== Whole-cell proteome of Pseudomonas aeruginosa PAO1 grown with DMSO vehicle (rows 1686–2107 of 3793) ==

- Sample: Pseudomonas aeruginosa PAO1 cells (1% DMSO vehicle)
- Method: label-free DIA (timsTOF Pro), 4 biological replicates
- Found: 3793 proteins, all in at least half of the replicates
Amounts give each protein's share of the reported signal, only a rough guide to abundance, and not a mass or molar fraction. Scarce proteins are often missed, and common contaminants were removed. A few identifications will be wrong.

- Probable protein kinase UbiB (ubiB); 92 ppm
- Serine hydroxymethyltransferase 1 (glyA1); 91 ppm
- 23S rRNA (uracil(1939)-C(5))-methyltransferase RlmD (rlmD); 91 ppm
- Membrane protein component of ABC ribose transporter (rbsC); 91 ppm
- Tungstate/molybdate/chromate-binding protein ModA (modA); 91 ppm
- HTH-type transcriptional regulator MetR (metR); 91 ppm
- Siroheme synthase (cysG); 91 ppm
- tRNA uridine 5-carboxymethylaminomethyl modification enzyme MnmG (mnmG); 90 ppm
- Peptidase M23 domain-containing protein (PA5133); 90 ppm
- Probable transcriptional regulator (PA5438); 90 ppm
- Thiamine pyrophosphate-binding protein (PA2404); 90 ppm
- Succinate dehydrogenase cytochrome b556 subunit (sdhC); 90 ppm
- GTPase HflX (hflX); 90 ppm
- DNA polymerase III subunit delta' (holB); 90 ppm
- Isocitrate lyase/phosphoenolpyruvate mutase family protein (PA3682); 90 ppm
- Probable acetyltransferase (PA3460); 90 ppm
- Transcriptional regulator PcaR (pcaR); 90 ppm
- TIGR02099 family protein (PA4476); 90 ppm
- Glycine cleavage system transcriptional repressor (PA0484); 90 ppm
- Protease HtpX (htpX); 90 ppm
- 3-isopropylmalate dehydratase large subunit (PA2756); 90 ppm
- Probable ATP-binding component of ABC transporter (PA1807); 89 ppm
- Carboxyltransferase domain-containing protein (PA0495); 89 ppm
- RNA-binding S4 domain-containing protein (PA1110); 89 ppm
- Response regulator protein CarR (carR); 89 ppm
- Type IV pilus inner membrane component PilP (pilP); 89 ppm
- Acyl-homoserine lactone acylase PvdQ (pvdQ); 89 ppm
- PslH (pslH); 89 ppm
- HrgA protein (PA2730); 89 ppm
- Probable short-chain dehydrogenase (PA1066); 89 ppm
- UDP-4-amino-4-deoxy-L-arabinose--oxoglutarate aminotransferase (arnB); 88 ppm
- N-acetyltransferase domain-containing protein (PA2544); 88 ppm
- Probable metallo-oxidoreductase (PA3768); 88 ppm
- Glycerate dehydrogenase (hprA); 88 ppm
- tRNA (cytidine(34)-2'-O)-methyltransferase (trmL); 88 ppm
- Type IV pilus inner membrane component PilO (pilO); 88 ppm
- Lipoprotein-releasing ABC transporter permease subunit (PA2986); 88 ppm
- Chromosome partitioning protein Soj (soj); 88 ppm
- Uncharacterized protein (PA0585); 88 ppm
- Peptidyl-tRNA hydrolase (pth); 88 ppm
- Probable lipid kinase YegS-like (PA3023); 87 ppm
- Sulphur transport domain-containing protein (PA3631); 87 ppm
- histidine kinase (PA4112); 87 ppm
- Sulfatase-modifying factor enzyme domain-containing protein (PA0071); 87 ppm
- phosphoenolpyruvate--protein phosphotransferase (PA3760); 87 ppm
- Protease LasA (lasA); 87 ppm
- DUF2796 domain-containing protein (PA4063); 87 ppm
- Response regulator protein PilR (pilR); 87 ppm
- tRNA sulfurtransferase (thiI); 87 ppm
- Probable short-chain dehydrogenase (PA0182); 87 ppm
- Transmembrane protein (PA1825); 87 ppm
- tRNA 5-methylaminomethyl-2-thiouridine biosynthesis bifunctional protein MnmC (mnmC); 86 ppm
- Arginine--pyruvate transaminase AruH (aruH); 86 ppm
- GST N-terminal domain-containing protein (PA0467); 86 ppm
- Probable aromatic hydrocarbon reductase (PA5236); 86 ppm
- Glycolipid-binding domain-containing protein (PA1994); 86 ppm
- PslG (pslG); 86 ppm
- Probable transcriptional regulator (PA3678); 86 ppm
- Peptidyl-prolyl cis-trans isomerase (PA3717); 86 ppm
- Phosphonoacetaldehyde hydrolase (phnX); 86 ppm
- Adenosine 5'-phosphosulfate reductase (cysH); 86 ppm
- STAS domain-containing protein (PA4452); 86 ppm
- Probable MFS dicarboxylate transporter (PA5530); 85 ppm
- HTH rpiR-type domain-containing protein (PA5506); 85 ppm
- HTH-type transcriptional regulator NfxB (nfxB); 85 ppm
- histidine kinase (gacS); 85 ppm
- Flagellar motor switch protein FliG (fliG); 85 ppm
- HDOD domain-containing protein (PA4955); 85 ppm
- Probable plasmid partitioning protein (PA1462); 85 ppm
- Potential phenazine-modifying enzyme (phzH); 85 ppm
- Renalase (PA4657); 85 ppm
- Bifunctional glutamine synthetase adenylyltransferase/adenylyl-removing enzyme (glnE); 85 ppm
- Heat shock protein 15 (PA5195); 85 ppm
- Ribosome maturation factor RimM (rimM); 85 ppm
- Guanidinobutyrase (gbuA); 84 ppm
- Dihydrolipoamide acetyltransferase component of pyruvate dehydrogenase complex (PA3415); 84 ppm
- Bifunctional polymyxin resistance protein ArnA (arnA); 84 ppm
- Probable Resistance-Nodulation-Cell Division (RND) efflux transporter (PA3676); 84 ppm
- Flagellar protein FliL (PA1442); 84 ppm
- Salicylate biosynthesis isochorismate synthase (pchA); 84 ppm
- TPR repeat-containing protein PA4667 (PA4667); 84 ppm
- DNA-binding transcriptional regulator NtrC (ntrC); 84 ppm
- Probable 2-hydroxyacid dehydrogenase (PA3896); 84 ppm
- Lipoprotein (PA5340); 84 ppm
- DUF1513 domain-containing protein (PA4373); 84 ppm
- Ferrochelatase (hemH); 84 ppm
- Protein TusC homolog (tusC); 84 ppm
- Acetyl-CoA hydrolase/transferase C-terminal domain-containing protein (PA5299); 83 ppm
- Protein phosphatase CheZ (cheZ); 83 ppm
- GNAT family N-acetyltransferase (PA5003); 83 ppm
- Probable bacteriophage protein (PA0622); 83 ppm
- GDP-6-deoxy-D-mannose reductase (rmd); 83 ppm
- histidine kinase (PA5484); 83 ppm
- MAPEG family protein (PA0540); 83 ppm
- Ribosome maturation factor RimP (rimP); 83 ppm
- VOC domain-containing protein (PA3956); 83 ppm
- Probable ATP-binding component of ABC transporter (PA3538); 83 ppm
- Inhibitor of vertebrate lysozyme (ivy); 83 ppm
- Probable glycosyl transferase WbpJ (wbpJ); 83 ppm
- TauD/TfdA-like domain-containing protein (PA1213); 83 ppm
- aldehyde dehydrogenase (NAD(+)) (PA1027); 82 ppm
- Catalase core domain-containing protein (PA1940); 82 ppm
- Probable AMP-binding enzyme (PA4198); 82 ppm
- OmpA-like domain-containing protein (PA0078); 82 ppm
- Type II secretion system protein E (xcpR); 82 ppm
- Alpha-1,6-rhamnosyltransferase MigA (migA); 82 ppm
- Probable transcriptional regulator (PA2010); 82 ppm
- Probable two-component response regulator (PA2572); 82 ppm
- 8-oxoguanine deaminase (PA0142); 82 ppm
- tRNA uridine(34) hydroxylase (trhO); 82 ppm
- Flagellar glycosyl transferase, FgtA (fgtA); 82 ppm
- Transcription elongation factor GreB (greB); 82 ppm
- Cyclic di-GMP phosphodiesterase PA4781 (PA4781); 81 ppm
- Integration host factor subunit beta (ihfB); 81 ppm
- Probable transcriptional regulator (PA0784); 81 ppm
- Type II toxin-antitoxin system RelE/ParE family toxin (PA0729); 81 ppm
- non-specific serine/threonine protein kinase (ppkA); 81 ppm
- Probable transcriptional regulator (PA3689); 81 ppm
- HTH merR-type domain-containing protein (PA2737); 81 ppm
- OsmC family protein (PA0653); 81 ppm
- 5'-nucleotidase (PA0065); 81 ppm
- Phosphoribosylglycinamide formyltransferase (purN); 81 ppm
- DNA-3-methyladenine glycosylase I (PA1193); 80 ppm
- Probable transcriptional regulator (PA2577); 80 ppm
- Tetratricopeptide repeat protein (PA5520); 80 ppm
- N-acetyltransferase domain-containing protein (PA1943); 80 ppm
- Purine nucleoside phosphorylase PA4543 (PA4543); 80 ppm
- Transmembrane protein (PA0663); 80 ppm
- Probable phosphatidate cytidylyltransferase (PA2536); 80 ppm
- Uncharacterized protein (PA0384); 80 ppm
- RecBCD enzyme subunit RecB (recB); 80 ppm
- Thioesterase domain-containing protein (PA0968); 80 ppm
- Fumarylacetoacetase-like C-terminal domain-containing protein (PA4122); 80 ppm
- Regulatory protein PchR (pchR); 80 ppm
- Peptidase (PA1733); 80 ppm
- Phosphate import ATP-binding protein PstB (pstB); 80 ppm
- ATP-dependent dethiobiotin synthetase BioD (bioD); 80 ppm
- LTXXQ domain protein (PA3205); 80 ppm
- DUF4234 domain-containing protein (PA1126); 79 ppm
- Glycosyltransferase (PA5456); 79 ppm
- FAD assembly factor SdhE (sdhE); 79 ppm
- Probable enoyl-CoA hydratase/isomerase (PA2841); 79 ppm
- tRNA 2-selenouridine synthase (selU); 79 ppm
- Lipoprotein-releasing ABC transporter permease subunit (PA2988); 79 ppm
- Penicillin-binding protein 1B (mrcB); 79 ppm
- G domain-containing protein (PA0344); 79 ppm
- Nudix hydrolase domain-containing protein (PA3470); 79 ppm
- Probable chaperone (PA2725); 79 ppm
- Lipopolysaccharide heptosyltransferase 1 (waaC); 79 ppm
- Serine/threonine protein kinase (PA5006); 79 ppm
- Uncharacterized oxidoreductase PA3106 (PA3106); 79 ppm
- Probable acyl-CoA dehydrogenase (PA5187); 79 ppm
- Xylose isomerase-like TIM barrel domain-containing protein (PA0550); 79 ppm
- HDOD domain-containing protein (PA0356); 79 ppm
- Probable short-chain dehydrogenase (PA1330); 79 ppm
- B-type flagellar hook-associated protein 2 (fliD); 79 ppm
- 3-deoxy-D-manno-octulosonic acid transferase (waaA); 79 ppm
- UPF0434 protein PA2980 (PA2980); 78 ppm
- Dual-specificity RNA methyltransferase RlmN (rlmN); 78 ppm
- Solute-binding protein family 3/N-terminal domain-containing protein (PA4049); 78 ppm
- Probable transporter (PA0352); 78 ppm
- Dipeptidase (PA4677); 78 ppm
- UspA domain-containing protein (PA4328); 78 ppm
- FAD-binding PCMH-type domain-containing protein (PA3026); 78 ppm
- Smr domain-containing protein (PA1675); 78 ppm
- Secreted protein (PA2405); 78 ppm
- Probable ATP-binding component of ABC transporter (PA5074); 78 ppm
- DNA-3-methyladenine glycosidase I (tag); 78 ppm
- Flavohemoglobin expression-modulating QEGLA motif protein (PA3697); 78 ppm
- RNA-directed DNA polymerase (PA0715); 78 ppm
- Poly(3-hydroxyalkanoic acid) synthase 2 (phaC2); 78 ppm
- SPOR domain-containing protein (PA3110); 78 ppm
- NADH dehydrogenase (ndh); 77 ppm
- Probable ATP-binding component of ABC transporter (PA3891); 77 ppm
- Uncharacterized protein (PA4699); 77 ppm
- Probable two-component response regulator (PA5364); 77 ppm
- Ethanolamine ammonia-lyase small subunit (eutC); 77 ppm
- Water stress and hypersensitive response domain-containing protein (PA0127); 77 ppm
- Beta-ketoadipate enol-lactone hydrolase (pcaD); 77 ppm
- Probable glutamine synthetase (PA2040); 77 ppm
- Cell division coordinator CpoB (cpoB); 77 ppm
- Phospholipid/glycerol acyltransferase domain-containing protein (PA0461); 76 ppm
- N-acetyltransferase domain-containing protein (PA1062); 76 ppm
- Alkylphosphonate utilization protein (PA0128); 76 ppm
- Probable ATP-binding component of ABC transporter (PA5252); 76 ppm
- Type IV pilus non-core minor pilin PilE (pilE); 76 ppm
- protein-tyrosine-phosphatase (ptpA); 76 ppm
- SMI1/KNR4 family protein (PA0569); 76 ppm
- Probable transcriptional regulator (PA2692); 76 ppm
- Ribosomal RNA small subunit methyltransferase E (PA0419); 76 ppm
- 3-hydroxyacyl-CoA dehydrogenase (PA1737); 75 ppm
- Protein FdhE homolog (fdhE); 75 ppm
- Probable oxidoreductase (PA2535); 75 ppm
- Acetyltransferase PA3944 (PA3944); 75 ppm
- Transcriptional regulator BrlR (brlR); 75 ppm
- Probable ATP-binding/permease fusion ABC transporter (PA3228); 75 ppm
- tRNA-dihydrouridine(20/20a) synthase (dusA); 75 ppm
- Probable N-acetyltransferase (PA0478); 75 ppm
- Pyrroloquinoline-quinone synthase (pqqC); 75 ppm
- Probable transcriptional regulator (PA2020); 75 ppm
- Monofunctional chorismate mutase (aroQ); 75 ppm
- NolW-like domain-containing protein (PA2633); 75 ppm
- Threonylcarbamoyl-AMP synthase (tsaC); 75 ppm
- HNH domain-containing protein (PA0820); 74 ppm
- Two-component response regulator, ParR (parR); 74 ppm
- Condensation domain-containing protein (PA1220); 74 ppm
- DNA repair protein RadA (radA); 74 ppm
- Probable alpha-L-glutamate ligase (rimK); 74 ppm
- Type VI secretion system spike protein VgrG1a (vgrG1a); 74 ppm
- Exonuclease domain-containing protein (PA1575); 74 ppm
- Band 7 domain-containing protein (PA1791); 74 ppm
- Methyl-accepting chemotaxis protein McpA (mcpA); 74 ppm
- Cytochrome c4 (cc4); 74 ppm
- Protein BatD (PA3075); 73 ppm
- Endonuclease/exonuclease/phosphatase domain-containing protein (PA3958); 73 ppm
- Probable transcriptional regulator (PA1526); 73 ppm
- Replication-associated recombination protein A (PA2613); 73 ppm
- Bacterial virulence domain-containing protein (PA0919); 73 ppm
- Lipoprotein (PA2793); 73 ppm
- Ribose transport protein RbsA (rbsA); 73 ppm
- Holliday junction branch migration complex subunit RuvB (ruvB); 73 ppm
- RNA polymerase sigma-H factor (algU); 73 ppm
- Ethanolamine ammonia-lyase large subunit (eutB); 73 ppm
- dTDP-Rha:alpha-D-Gal-diphosphoundecaprenol alpha-1,3-rhamnosyltransferase (pslC); 73 ppm
- Toxin protein Tse4 (tse4); 73 ppm
- SenC (senC); 73 ppm
- Trans-aconitate 2-methyltransferase (tam); 72 ppm
- Probable two-component response regulator (PA3204); 72 ppm
- Histidine ammonia-lyase (hutH); 72 ppm
- ABC transporter substrate-binding protein (PA2328); 72 ppm
- Penicillin acylase family protein (PA0305); 72 ppm
- Probable ferredoxin (PA4772); 72 ppm
- Lipoprotein (PA3698); 72 ppm
- OhrR (ohrR); 72 ppm
- Holliday junction branch migration complex subunit RuvA (ruvA); 72 ppm
- Acyl-CoA thioesterase (PA2801); 72 ppm
- Phosphoethanolamine--lipid A transferase (PA3310); 72 ppm
- ProQ/FinO domain-containing protein (PA2582); 72 ppm
- Methyltransferase type 11 domain-containing protein (PA2679); 72 ppm
- Ferrous iron transport protein B (PA4358); 72 ppm
- Dehydrogenase (PA2817); 72 ppm
- DUF4893 domain-containing protein (PA1639); 72 ppm
- Endoribonuclease YbeY (ybeY); 72 ppm
- DNA repair protein RecN (recN); 72 ppm
- NAD-dependent epimerase (PA2176); 72 ppm
- Type VI secretion system contractile sheath small subunit (PA2365); 72 ppm
- Probable transcriptional regulator (PA0533); 71 ppm
- Histidine porin OpdC (opdC); 71 ppm
- Probable purine-binding chemotaxis protein (PA0177); 71 ppm
- Bacterial Ig domain-containing protein (PA1874); 71 ppm
- HTH-type transcriptional regulator HexR (hexR); 71 ppm
- Probable AMP-binding enzyme (PA3860); 71 ppm
- Na(+)-translocating NADH-quinone reductase subunit B (nqrB); 71 ppm
- Pyocin protein (PA3866); 71 ppm
- MobA-like NTP transferase domain-containing protein (PA1090); 71 ppm
- 5-oxoprolinase subunit A 1 (pxpA1); 71 ppm
- Probable chemotaxis transducer (PA4290); 71 ppm
- Peptidoglycan D,D-transpeptidase FtsI (ftsI); 71 ppm
- DUF4349 domain-containing protein (PA3483); 70 ppm
- Pyridoxal phosphate homeostasis protein (PA0394); 70 ppm
- PepSY domain-containing protein (PA3789); 70 ppm
- Solute-binding protein family 3/N-terminal domain-containing protein (PA2594); 70 ppm
- Pyroglutatmate porin OpdO (opdO); 70 ppm
- Lipopolysaccharide export system protein LptC (lptC); 70 ppm
- Type IV pilus assembly ATPase PilB (pilB); 70 ppm
- VWA domain-containing protein (PA2705); 70 ppm
- Probable serine/threonine dehydratase, degradative (PA2683); 70 ppm
- Lipopolysaccharide export system permease protein LptF (PA3828); 70 ppm
- Probable ATP-binding/permease fusion ABC transporter (PA1876); 70 ppm
- UspA domain-containing protein (PA5027); 70 ppm
- Anthranilate synthase component 2, pyocyanine specific (phnB); 70 ppm
- TIGR01459 family HAD-type hydrolase (PA3886); 70 ppm
- DUF3375 domain-containing protein (PA4684); 69 ppm
- Exodeoxyribonuclease 7 small subunit (xseB); 69 ppm
- Probable transcriptional regulator (PA2601); 69 ppm
- Arylamine N-acetyltransferase (PA4827); 69 ppm
- Probable deoxyguanosinetriphosphate triphosphohydrolase (dgt); 69 ppm
- Probable oxidoreductase (PA0804); 69 ppm
- Molybdenum cofactor guanylyltransferase (mobA); 69 ppm
- DUF2868 domain-containing protein (PA0345); 69 ppm
- GST N-terminal domain-containing protein (PA3844); 69 ppm
- Probable transcriptional regulator (PA4787); 69 ppm
- Formate dehydrogenase-O, major subunit (fdnG); 69 ppm
- Probable hydrolase (PA5281); 69 ppm
- Osmoprotectant NAGGN system M42 family peptidase (PA3461); 69 ppm
- SMI1/KNR4 family protein (PA2503); 69 ppm
- NAD(P)H quinone oxidoreductase (PA4975); 69 ppm
- Ribonuclease P protein component (rnpA); 69 ppm
- Probable two-component response regulator (PA4032); 69 ppm
- Histidine phosphatase family protein (PA1831); 68 ppm
- DUF469 domain-containing protein (PA1842); 68 ppm
- Methyltransferase type 11 domain-containing protein (PA3882); 68 ppm
- Glycosyltransferase WbpX (wbpX); 68 ppm
- PhnB-like domain-containing protein (PA1358); 68 ppm
- Probable FKBP-type 25 kDa peptidyl-prolyl cis-trans isomerase (fkl); 68 ppm
- Probable glutamine amidotransferase (spuA); 68 ppm
- 2-dehydro-3-deoxy-phosphogluconate aldolase (PA3131); 68 ppm
- PslA (pslA); 68 ppm
- Probable ATP-binding component of ABC transporter (PA2857); 68 ppm
- 4-amino-4-deoxychorismate lyase (pabC); 67 ppm
- aminodeoxychorismate synthase (pabB); 67 ppm
- L-methionine sulfoximine/L-methionine sulfone acetyltransferase (pitA); 67 ppm
- UDP-2,3-diacylglucosamine hydrolase (lpxH); 67 ppm
- Bkd operon transcriptional regulator (bkdR); 67 ppm
- Uncharacterized protein (PA0312); 67 ppm
- Anhydro-N-acetylmuramic acid kinase (anmK); 67 ppm
- Cytochrome b561 bacterial/Ni-hydrogenase domain-containing protein (PA3575); 67 ppm
- RNA pyrophosphohydrolase (rppH); 67 ppm
- 4-hydroxybenzoate octaprenyltransferase (ubiA); 67 ppm
- Pyochelin biosynthetic protein PchC (pchC); 67 ppm
- Glutamyl-tRNA(Gln) amidotransferase subunit C (gatC); 67 ppm
- Probable cysteine desulfurase (csd); 67 ppm
- Probable transcriptional regulator (PA0876); 67 ppm
- Probable transcriptional regulator (PA1283); 67 ppm
- Flagellar protein FlaG (PA1093); 67 ppm
- Glycosyltransferase (PA5455); 67 ppm
- Two-component response regulator, CopR (copR); 66 ppm
- Diguanylate cyclase DgcP (dgcP); 66 ppm
- Bifunctional adenosylcobalamin biosynthesis protein CobP (cobP); 66 ppm
- PslF (pslF); 66 ppm
- Pseudouridine synthase RluA (rluA); 66 ppm
- NAD-capped RNA hydrolase NudC (nudC); 65 ppm
- Probable NAD(P)H dehydrogenase (PA1225); 65 ppm
- Chemotaxis protein MotA (motA); 65 ppm
- Spermidine/putrescine import ATP-binding protein PotA 2 (potA2); 65 ppm
- Magnesium transporter MgtE (mgtE); 65 ppm
- tRNA pseudouridine synthase A (truA); 65 ppm
- O-methyltransferase (PA1200); 65 ppm
- Ribonuclease PH (rph); 65 ppm
- Probable two-component response regulator (PA1335); 65 ppm
- High-affinity branched-chain amino acid transport system permease protein BraE (braE); 65 ppm
- PhnB-like domain-containing protein (PA2721); 65 ppm
- Probable transcriptional regulator (PA1015); 65 ppm
- DesT (desT); 65 ppm
- Ditrans,polycis-undecaprenyl-diphosphate synthase ((2E,6E)-farnesyl-diphosphate specific) (uppS); 65 ppm
- Type VI secretion system tube protein Hcp (PA2367); 65 ppm
- Type VI secretion system lipoprotein TssJ (PA1666); 65 ppm
- Probable peptidase (PA5440); 65 ppm
- Probable Resistance-Nodulation-Cell Division (RND) efflux transporter (PA0158); 65 ppm
- Probable RNA 2'-phosphotransferase (kptA); 64 ppm
- Secretin XcpQ (xcpQ); 64 ppm
- Putative Fis-like DNA-binding protein (PA4853); 64 ppm
- Uncharacterized protein (PA4795); 64 ppm
- Oligopeptide transporter, OPT family (PA3934); 64 ppm
- Type II toxin-antitoxin system RelE/ParE family toxin (PA0124); 64 ppm
- Cis/trans isomerase (cti); 64 ppm
- Fha1 (fha1); 64 ppm
- Ureidoglycolate lyase (allA); 64 ppm
- Membrane-bound lytic murein transglycosylase F (mltF); 64 ppm
- cyclic-guanylate-specific phosphodiesterase (bifA); 64 ppm
- Nucleoside-binding outer membrane protein (PA0165); 64 ppm
- Protein TonB (PA4679); 64 ppm
- Calcineurin-like phosphoesterase domain-containing protein (PA3087); 64 ppm
- Small-conductance mechanosensitive channel (cmpX); 64 ppm
- Lipoprotein-releasing system ATP-binding protein LolD (lolD); 64 ppm
- Protein TonB (tonB); 64 ppm
- histidine kinase (PA0178); 64 ppm
- Probable transcriptional regulator (PA4165); 64 ppm
- Precorrin-3 methylase CobJ (cobJ); 64 ppm
- Chromosomal replication initiator protein DnaA domain-containing protein (PA0947); 64 ppm
- Methyl-accepting chemotaxis protein McpK (mcpK); 64 ppm
- Probable methylesterase (chpB); 63 ppm
- POTRA domain-containing protein (PA2463); 63 ppm
- Serine aminopeptidase S33 domain-containing protein (PA0308); 63 ppm
- DUF1615 domain-containing protein (PA2695); 63 ppm
- NAD-dependent epimerase/dehydratase domain-containing protein (PA4631); 63 ppm
- Putative zinc metalloprotease PA3649 (PA3649); 63 ppm
- Glycolate oxidase subunit GlcD (glcD); 63 ppm
- Probable oxidoreductase (PA2906); 63 ppm
- Lipopolysaccharide kinase (PA5007); 63 ppm
- Phosphorylcholine phosphatase (pchP); 63 ppm
- Probable two-component response regulator (PA0756); 63 ppm
- Copper transport outer membrane porin OprC (oprC); 63 ppm
- Probable outer membrane protein (PA1041); 63 ppm
- DUF3999 domain-containing protein (PA5113); 63 ppm
- Uncharacterized protein (PA3670); 63 ppm
- Probable bacteriophage protein (PA0623); 63 ppm
- GatB/YqeY domain-containing protein (PA0578); 63 ppm
- Ribosomal RNA small subunit methyltransferase G (rsmG); 63 ppm
- Probable transcriptional regulator (PA3458); 63 ppm
- AB hydrolase-1 domain-containing protein (PA2764); 63 ppm
- Exo-alpha-sialidase (PA5136); 62 ppm
- SSD domain-containing protein (PA3079); 62 ppm
- GTP cyclohydrolase 1 1 (folE1); 62 ppm
- Adenine DNA glycosylase (mutY); 62 ppm
- FAD/FMN-containing dehydrogenase (PA4533); 62 ppm
- Cupin domain-containing protein (PA0052); 62 ppm
- Water stress and hypersensitive response domain-containing protein (PA1035); 62 ppm
- Acyl-homoserine-lactone synthase (rhlI); 62 ppm
- Tle cognate immunity protein 4 C-terminal domain-containing protein (PA1509); 62 ppm
- Beta-lactamase (ampC); 62 ppm
- Probable oxidoreductase (PA0853); 62 ppm
- Probable transcriptional regulator (PA0167); 62 ppm
- Methylated-DNA-[protein]-cysteine S-methyltransferase DNA binding domain-containing protein (PA4392); 62 ppm
- Transcription elongation factor GreAB (PA1026); 62 ppm
- RidA family protein (PA5083); 62 ppm
- ATP-dependent DNA helicase Rep (rep); 62 ppm
- 2-C-methyl-D-erythritol 4-phosphate cytidylyltransferase (ispD); 61 ppm
- Uncharacterized protein PA3753 (PA3753); 61 ppm
- Secreted protein (PA3611); 61 ppm
- Phage tail assembly chaperone (PA0634); 61 ppm
- Probable cytochrome c (PA2266); 61 ppm
- Probable two-component response regulator (PA1157); 61 ppm
- Glycine zipper 2TM domain-containing protein (PA3819); 61 ppm
- Probable ClpA/B-type protease (PA2371); 61 ppm
- Glycine cleavage system protein H (PA4796); 61 ppm
- Nicotinate phosphoribosyltransferase 2 (pncB2); 61 ppm
- Probable oxidoreductase (PA0364); 61 ppm
- Esterase (PA4968); 61 ppm
- AmpE protein (PA4521); 61 ppm
- DNA primase (dnaG); 61 ppm
- Response regulator protein PmrA (pmrA); 61 ppm
- MaoC-like domain-containing protein (PA4788); 61 ppm
- Type VI secretion system baseplate subunit TssK (PA1667); 61 ppm
- DUF6985 domain-containing protein (PA0568); 61 ppm
- Dihydrodipicolinate synthase family protein (PA4188); 61 ppm
- Metallo-beta-lactamase domain-containing protein (PA2915); 61 ppm
- Transcriptional regulator DauR (dauR); 61 ppm
- Cytochrome c domain-containing protein (PA1734); 61 ppm
- DUF2218 domain-containing protein (PA4090); 61 ppm
- Proteinase inhibitor (inh); 61 ppm
- Corrinoid adenosyltransferase (PA4399); 61 ppm